== cysK – Cysteine synthase in Acinetobacter baumannii ==

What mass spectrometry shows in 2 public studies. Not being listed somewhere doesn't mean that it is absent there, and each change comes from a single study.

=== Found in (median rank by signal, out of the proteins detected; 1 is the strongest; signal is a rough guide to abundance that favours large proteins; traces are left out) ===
cultured cells: #520 of 2000 (2 studies, 370 to 670)

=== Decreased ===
xanthocillin X vs DMSO, in Acinetobacter baumannii ATCC 19606 cells: 1.5x (n=4)
surA skp degP triple knockout vs wild type, in whole-cell lysates of Acinetobacter baumannii AB5075 grown in LB: 1.5x (n=3)